Title: Sus scrofa GLYR1 (Cytokine-like nuclear factor N-PAC) [A0A287A4T8]

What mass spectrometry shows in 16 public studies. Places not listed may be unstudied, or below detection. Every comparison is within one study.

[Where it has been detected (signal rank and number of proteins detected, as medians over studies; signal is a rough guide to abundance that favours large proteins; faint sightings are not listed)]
- granulosa cells: no. 520 of 4300 (1 study)
- lung: no. 1700 of 6100 (1 study)
- pancreatic ductal organoids: no. 2500 of 8300 (1 study)
- airway leukocytes: no. 1400 of 2400 (1 study)
- peripheral blood mononuclear cells: no. 1500 of 2800 (1 study)
- duodenum: no. 2000 of 3500 (1 study)
- pancreas: no. 2900 of 6500 (2 studies, 2500 to 3300)
- lung lower lobe: no. 2200 of 3200 (1 study)
- lung: no. 2600 of 4600 (1 study)
- kidney: no. 2200 of 3300 (1 study)
- anterior pituitary cells: no. 3200 of 6400 (1 study)
- liver: no. 3100 of 5600 (1 study)
- pituitary gland: no. 3400 of 6400 (1 study)
- left ventricle: no. 3100 of 5000 (1 study)
- right ventricle: no. 3200 of 5000 (1 study)
- right atrium: no. 3300 of 5200 (1 study)
- left atrium: no. 3500 of 5200 (1 study)

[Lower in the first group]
- longissimus dorsi muscle of large-body Lijiang pigs; 6 months vs 0 months old, large-body Lijiang pigs: 2× (n=3)